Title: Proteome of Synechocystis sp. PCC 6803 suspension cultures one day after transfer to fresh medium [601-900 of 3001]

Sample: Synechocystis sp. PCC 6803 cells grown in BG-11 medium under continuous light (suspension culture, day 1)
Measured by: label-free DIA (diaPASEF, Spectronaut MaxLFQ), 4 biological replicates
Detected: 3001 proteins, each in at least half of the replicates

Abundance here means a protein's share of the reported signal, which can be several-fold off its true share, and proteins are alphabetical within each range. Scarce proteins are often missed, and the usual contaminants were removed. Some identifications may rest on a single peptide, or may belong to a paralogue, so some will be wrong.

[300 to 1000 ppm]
accA (Acetyl-coenzyme A carboxylase carboxyl transferase subunit alpha) [P74638]; accB (Biotin carboxyl carrier protein of acetyl-CoA carboxylase) [Q55120]; accC (Biotin carboxylase) [Q55160]; ape2 (Aminopeptidase N) [P74527]; argB (Acetylglutamate kinase) [P73326]; argF (Ornithine carbamoyltransferase) [Q55497]; argS (Arginine--tRNA ligase) [Q55486]; asnS (Asparagine--tRNA ligase) [P52276]; atpB (ATP synthase subunit a) [P27178]; btpA (Photosystem I biogenesis protein BtpA) [P72966]; carA (Carbamoyl phosphate synthase small chain) [P74587]; ccmK3 (Carboxysome shell protein CcmK3) [P73406]; crtQ (Zeta-carotene desaturase) [P74306]; cysM (cysteine synthase) [P72662]; dfa1 (Diflavin flavoprotein A 1) [Q55393]; ffh (Signal recognition particle protein) [P74214]; folB (Probable dihydroneopterin aldolase) [P74342].
frdA (Succinate dehydrogenase flavoprotein subunit) [P73479]; gdhA (NADP-specific glutamate dehydrogenase) [P54386]; glyQ (Glycine--tRNA ligase alpha subunit) [Q55716]; hisA (1-(5-phosphoribosyl)-5-[(5-phosphoribosylamino)methylideneamino] imidazole-4-carboxamide isomerase) [P74561]; hisC (Histidinol-phosphate aminotransferase) [P73807]; hisZ (ATP phosphoribosyltransferase regulatory subunit) [P74592]; hliD (High light-inducible protein HliD) [P72932]; hom (Homoserine dehydrogenase) [P52986]; icfA (carbonic anhydrase) [Q55136]; ilvB (Acetolactate synthase) [P73918]; ispH (4-hydroxy-3-methylbut-2-enyl diphosphate reductase) [Q55643]; kaiC3 (Circadian clock protein KaiC3) [P74503]; leuC (3-isopropylmalate dehydratase large subunit) [P54384]; metH (Methionine synthase) [Q55786]; moxR (MoxR protein) [Q55419]; mscL (Large-conductance mechanosensitive channel) [P73553]; msrA1 (Peptide methionine sulfoxide reductase MsrA 1) [P72622].
murC (UDP-N-acetylmuramate--L-alanine ligase) [P74528]; murD (UDP-N-acetylmuramoylalanine--D-glutamate ligase) [P73668]; mutT (8-oxo-dGTP diphosphatase) [P72658]; ndhG (NAD(P)H-quinone oxidoreductase chain 6) [P26523]; pdxH (Pyridoxine/pyridoxamine 5'-phosphate oxidase) [P74211]; plsX (Phosphate acyltransferase) [P73950]; pqqE (Protease) [P74305]; proA2 (Gamma-glutamyl phosphate reductase 2) [Q55167]; proC (Pyrroline-5-carboxylate reductase) [P74572]; purF (Amidophosphoribosyltransferase) [Q55621]; purT (Formate-dependent phosphoribosylglycinamide formyltransferase) [Q55336]; rfbE (Perosamine synthetase) [P72893]; rfbU (Mannosyltransferase B) [P72900]; rpe (Ribulose-phosphate 3-epimerase) [P74061]; rpmF (Large ribosomal subunit protein bL32) [P73014]; rub (Rubredoxin) [P73068]; shc (Squalene-hopene-cyclase) [P73914].
sll0033 (prolycopene isomerase) [Q55455]; sll0169 (Sll0169 protein) [Q55559]; sll0301 (Sll0301 protein) [Q55531]; sll0553 (Sll0553 protein) [Q55390]; sll0602 (Sll0602 protein) [Q55726]; sll0982 (Uncharacterized thylakoid-associated protein sll0982) [P73152]; sll1109 (Sll1109 protein) [P74708]; sll1178 (Uncharacterized protein sll1178) [P74178]; sll1315 (Sll1315 protein) [P73588]; sll1358 (Sll1358 protein) [P73510]; sll1628 (Sll1628 protein) [P73719]; sll1693 (Sll1693 protein) [P73705]; sll1775 (Sll1775 protein) [P73619]; sll1892 (Sll1892 protein) [P74107]; sll2002 (Sll2002 protein) [P73680]; slr0076 (Iron-sulfur cluster assembly SufBD family protein slr0076) [Q55792]; slr0149 (Slr0149 protein) [P74448].
slr0250 (Slr0250 protein) [P72709]; slr0338 (Slr0338 protein) [Q55548]; slr0398 (Slr0398 protein) [P74428]; slr0455 (Slr0455 protein) [P74694]; slr0637 (Slr0637 protein) [Q55715]; slr0645 (Slr0645 protein) [Q55727]; slr0825 (Slr0825 protein) [Q55413]; slr0912 (Slr0912 protein) [Q55376]; slr1066 (Slr1066 protein) [P72902]; slr1103 (Slr1103 protein) [P72747]; slr1173 (Slr1173 protein) [P74254]; slr1178 (Slr1178 protein) [P74705]; slr1194 (Slr1194 protein) [P73342]; slr1205 (Ferredoxin component) [P73355]; slr1240 (Slr1240 protein) [P73497]; slr1338 (Slr1338 protein) [P74074]; slr1406 (Slr1406 protein) [P73592].
slr1484 (Slr1484 protein) [P72605]; slr1702 (Slr1702 protein) [P73200]; slr1768 (Slr1768 protein) [P73049]; slr1846 (Uncharacterized monothiol glutaredoxin ycf64-like) [P73056]; slr1856 (Anti-sigma factor antagonist) [P73607]; slr1958 (Slr1958 protein) [P74094]; slr1982 (CheY subfamily) [P74138]; slr2070 (Slr2070 protein) [P73370]; slr2131 (Cation or drug efflux system protein) [P73998]; speA1 (Biosynthetic arginine decarboxylase 1) [P74576]; ssl2296 (Putative pterin-4-alpha-carbinolamine dehydratase) [P73790]; ssr0332 (Ssr0332 protein) [P74797]; ssr2857 (Ssr2857 protein) [P73213]; ureA (Urease subunit gamma) [P73796].

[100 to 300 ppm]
accD (Acetyl-coenzyme A carboxylase carboxyl transferase subunit beta) [Q57417]; adk2 (Adenylate kinase 2) [P72641]; anmK (Anhydro-N-acetylmuramic acid kinase) [P74706]; bchB (Protochlorophillide reductase 57 kD subunit) [P73480]; bioU ((S)-8-amino-7-oxononanoate synthase BioU) [Q55650]; cbiX (Sirohydrochlorin cobaltochelatase) [Q55451]; ccmL (Carboxysome shell vertex protein CcmL) [P72759]; clpB1 (Chaperone protein ClpB 1) [P74459]; clpX (ATP-dependent Clp protease ATP-binding subunit ClpX) [Q55510]; crhR (RNA helicase CrhR) [Q55804]; ctaC (Cytochrome c oxidase subunit 2) [P74044]; ctpB (Carboxyl-terminal-processing protease) [P75023]; cugP (UTP--glucose-1-phosphate uridylyltransferase) [P74285]; cysH (Phosphoadenosine 5'-phosphosulfate reductase) [P72794].
dfa3 (Putative diflavin flavoprotein A 3) [P74373]; dnaK3 (Chaperone protein dnaK3) [P73098]; dtd3 (D-aminoacyl-tRNA deacylase) [P73335]; erg6 (Delta(24)-sterol C-methyltransferase) [Q55809]; fabH (Beta-ketoacyl-[acyl-carrier-protein] synthase III) [P73951]; fbp (Fructose-1,6-bisphosphatase class 1) [P74324]; fhuA (Ferrichrome-iron receptor) [P72602]; folD (Bifunctional protein FolD) [Q55626]; ftrC (Ferredoxin-thioredoxin reductase, catalytic chain) [Q55389]; ftsY (Signal recognition particle receptor FtsY) [P73930]; gabD (Probable succinate-semialdehyde dehydrogenase [NADP(+)]) [Q55585]; gatC (Glutamyl-tRNA(Gln) amidotransferase subunit C) [Q55450]; gcvH (Glycine cleavage system H protein) [P73560]; gcvT (Aminomethyltransferase) [P54261].
ggpS (Glucosylglycerol-phosphate synthase) [P74258]; glbN (Group 1 truncated hemoglobin GlbN) [P73925]; glmU (Bifunctional protein GlmU) [Q55504]; gmk (Guanylate kinase) [P72648]; gpsA (Glycerol-3-phosphate dehydrogenase [NAD(P)+]) [P73033]; hemA (Glutamyl-tRNA reductase) [P28463]; hisF (Imidazole glycerol phosphate synthase subunit HisF) [P74106]; hpcE (5-oxo-1,2,5-tricarboxilic-3-penten acid decarboxilase/isomer) [P73637]; hsp17 (16.6 kDa small heat shock protein, molecular chaperon) [P72977]; IAP75 (Chloroplast import-associated channel IAP75) [P73472]; ilvA (L-threonine dehydratase) [P73375]; iutA (Ferric aerobactin receptor) [P72594]; livG (High-affinity branched-chain amino acid transport ATP-binding protein) [Q55614]; lpxD (UDP-3-O-acylglucosamine N-acyltransferase) [Q55612].
lysA (Diaminopimelate decarboxylase) [Q55484]; malQ (4-alpha-glucanotransferase) [P72785]; mdh (Malate dehydrogenase) [Q55383]; menB (1,4-dihydroxy-2-naphthoyl-CoA synthase) [P73495]; minC (Probable septum site-determining protein MinC) [Q55901]; mom72 (Mitochondrial outer membrane 72K protein) [P72802]; mrp (Iron-sulfur cluster carrier protein) [P53383]; murA (UDP-N-acetylglucosamine 1-carboxyvinyltransferase) [Q55673]; murT (Lipid II isoglutaminyl synthase (glutamine-hydrolyzing) subunit MurT) [P74303]; ndbB (Demethylphylloquinone reductase NdbB) [P73735]; ndh (NADH dehydrogenase) [P74614]; ndhB (NAD(P)H-quinone oxidoreductase subunit 2) [P72714]; nusB (Transcription antitermination protein NusB) [P74395]; pds (Phytoene dehydrogenase) [P29273].
pepP (Xaa-Pro aminopeptidase) [P74468]; phaA (Acetyl-CoA acetyltransferase) [P73825]; phb (Prohibitin) [P72754]; pheS (Phenylalanine--tRNA ligase alpha subunit) [Q55187]; psbY (Photosystem II reaction center protein Y) [P73676]; purD (Phosphoribosylamine--glycine ligase) [P74232]; purN (Phosphoribosylglycinamide formyltransferase) [Q55172]; pyk1 (Pyruvate kinase 1) [Q55863]; pyrC' (Probable dihydroorotase-like protein) [P72934]; pyrF (Orotidine 5'-phosphate decarboxylase) [P73761]; pyrH (Uridylate kinase) [P74457]; queA (S-adenosylmethionine:tRNA ribosyltransferase-isomerase) [Q55850]; raf1 (RuBisCO accumulation factor 1) [Q55875]; rbfA (Ribosome-binding factor A) [Q55625].
rfbC (dTDP-6-deoxy-L-mannose-dehydrogenase) [P72887]; rfbF (Alpha-D-glucose-1-phosphate cytidylyltransferase) [P72885]; rfbJ (RfbJ protein) [P73444]; sdhB (Fumarate reductase iron-sulfur subunit) [P73723]; secY (Protein translocase subunit SecY) [P77964]; sll0036 (Uncharacterized protein sll0036) [Q55452]; sll0038 (PatA subfamily) [Q55448]; sll0039 (CheY subfamily) [Q55447]; sll0048 (Sll0048 protein) [Q55437]; sll0086 (Putative arsenical pump-driving ATPase) [Q55794]; sll0148 (Sll0148 protein) [P74453]; sll0149 (Sll0149 protein) [P74452]; sll0163 (Uncharacterized WD repeat-containing protein sll0163) [Q55563]; sll0208 (Aldehyde decarbonylase) [Q55688].
sll0209 (Long-chain acyl-[acyl-carrier-protein] reductase) [Q55687]; sll0293 (Sll0293 protein) [Q55547]; sll0335 (Uncharacterized protein sll0335) [Q55587]; sll0414 (Sll0414 protein) [Q55112]; sll0415 (Uncharacterized ABC transporter ATP-binding protein sll0415) [P22040]; sll0445 (Sll0445 protein) [P74683]; sll0456 (Sll0456 protein) [Q55184]; sll0487 (Sll0487 protein) [Q55818]; sll0489 (ABC transporter) [Q55816]; sll0513 (Sll0513 protein) [Q55474]; sll0524 (Sll0524 protein) [Q55521]; sll0558 (Ycf53-like protein) [P72583]; sll0577 (Sll0577 protein) [P74725]; sll0601 (Deaminated glutathione amidase) [P55175].
sll0623 (Sll0623 protein) [P74577]; sll0755 (Putative peroxiredoxin sll0755) [Q55624]; sll0759 (ABC transporter) [Q55619]; sll0781 (Sll0781 protein) [Q55953]; sll0788 (Sll0788 protein) [Q55943]; sll0828 (Putative amidase) [Q55424]; sll0830 (Elongation factor G-like protein) [Q55421]; sll0873 (Carboxyaminopropylagmatine decarboxylase) [P73562]; sll0887 (Sll0887 protein) [Q55361]; sll0933 (Sll0933 protein) [P72865]; sll0936 (Uncharacterized protein sll0936) [P72861]; sll0997 (Probable thylakoid lumen protein sll0997) [P73126]; sll1049 (Sll1049 protein) [P72653]; sll1054 (Sll1054 protein) [P72646].
sll1239 (Sll1239 protein) [P74001]; sll1273 (Sll1273 protein) [P73541]; sll1289 (Sll1289 protein) [P73178]; sll1291 (PatA subfamily) [P73176]; sll1292 (CheY subfamily) [P73175]; sll1308 (Sll1308 protein) [P73591]; sll1371 (Catabolite gene activator protein) [P74171]; sll1405 (Sll1405 protein) [P72603]; sll1510 (Sll1510 protein) [P72982]; sll1571 (Sll1571 protein) [P73216]; sll1680 (peptide-methionine (R)-S-oxide reductase) [P72779]; sll1682 (Alanine dehydrogenase) [P72775]; sll1866 (L-threonylcarbamoyladenylate synthase) [P74144]; sll1891 (Sll1891 protein) [P74109].
sll1949 (Sll1949 protein) [P73819]; sll5080 (Non-heme chloroperoxidase) [Q6ZEQ0]; sll7085 (CRISPR type III-associated protein domain-containing protein) [Q6ZEB3]; sll7086 (Uncharacterized protein) [Q6ZEB2]; sll7089 (CRISPR-associated RAMP Cmr3) [Q6ZEA9]; sll8007 (DUF5615 domain-containing protein) [Q6ZE85]; slr0021 (Putative protease slr0021) [Q55682]; slr0075 (Probable ATP-dependent transporter slr0075) [Q55791]; slr0280 (Slr0280 protein) [P74396]; slr0326 (Slr0326 protein) [Q55533]; slr0362 (Slr0362 protein) [Q55579]; slr0380 (Slr0380 protein) [Q55594]; slr0431 (Slr0431 protein) [Q55113]; slr0516 (Uncharacterized protein slr0516) [Q55837].
slr0575 (Thylakoid membrane protein slr0575) [Q55403]; slr0583 (Slr0583 protein) [Q55412]; slr0605 (Slr0605 protein) [P74752]; slr0626 (Slr0626 protein) [Q55870]; slr0689 (Slr0689 protein) [P72961]; slr0719 (Slr0719 protein) [Q55201]; slr0869 (Slr0869 protein) [P73765]; slr0930 (Slr0930 protein) [Q55502]; slr0941 (Slr0941 protein) [P74307]; slr0942 (Aldo/keto reductase slr0942) [P74308]; slr0962 (Slr0962 protein) [P72852]; slr1042 (CheY subfamily) [P73006]; slr1063 (Slr1063 protein) [P72899]; slr1102 (Slr1102 protein) [P72746].
slr1150 (Slr1150 protein) [P73279]; slr1196 (Slr1196 protein) [P73344]; slr1259 (Slr1259 protein) [P73799]; slr1263 (Slr1263 protein) [P73803]; slr1302 (Slr1302 protein) [P72840]; slr1385 (Slr1385 protein) [P73168]; slr1407 (Slr1407 protein) [P73593]; slr1438 (Slr1438 protein) [P73504]; slr1505 (Slr1505 protein) [P73943]; slr1533 (Slr1533 protein) [P74219]; slr1535 (Slr1535 protein) [P73420]; slr1537 (Slr1537 protein) [P73422]; slr1557 (Slr1557 protein) [P74588]; slr1579 (Slr1579 protein) [P74611].
slr1588 (Regulatory components of sensory transduction system) [Q79EE5]; slr1612 (Slr1612 protein) [P72890]; slr1616 (Slr1616 protein) [P72894]; slr1658 (Slr1658 protein) [P74659]; slr1668 (Slr1668 protein) [P74673]; slr1732 (Slr1732 protein) [P73716]; slr1740 (Extracellular solute-binding protein) [P73732]; slr1800 (Slr1800 protein) [P72814]; slr1940 (Slr1940 protein) [P74500]; slr1962 (Slr1962 protein) [P74100]; slr2018 (Slr2018 protein) [P73238]; slr2025 (Slr2025 protein) [P73244]; slr2123 (D-isomer specific 2-hydroxyacid dehydrogenase family) [P73990]; slr2141 (Methylenetetrahydrofolate reductase) [P73677].
slr6095 (site-specific DNA-methyltransferase (adenine-specific)) [Q6YRQ9]; slr7024 (Slr7024 protein) [Q6ZEH4]; slr7094 (Slr7094 protein) [Q6ZEA4]; speA2 (Biosynthetic arginine decarboxylase 2) [P72587]; speB1 (N(1)-aminopropylagmatine ureohydrolase) [P72703]; spoT (Probable guanosine-3',5'-bis(diphosphate) 3'-pyrophosphohydrolase) [P74007]; ssl0461 (Uncharacterized protein ssl0461) [P73882]; ssl2595 (Ssl2595 protein) [P73587]; ssl2717 (Ssl2717 protein) [P74146]; ssl3451 (Ssl3451 protein) [P73286]; ssr3122 (Uncharacterized protein ssr3122) [P73055]; ssr3341 (Ssr3341 protein) [P74112]; tar (Methyl-accepting chemotaxis protein II) [Q55444]; tatA (Sec-independent protein translocase protein TatA) [P73010].
trpE (Anthranilate synthase component 1) [P20170]; trpG (Anthranilate synthase component II) [Q55144]; uvrD (ATP-dependent DNA helicase) [P73465]; ycf35 (Ycf35) [Q55981]; ymxG (Processing protease) [P74016].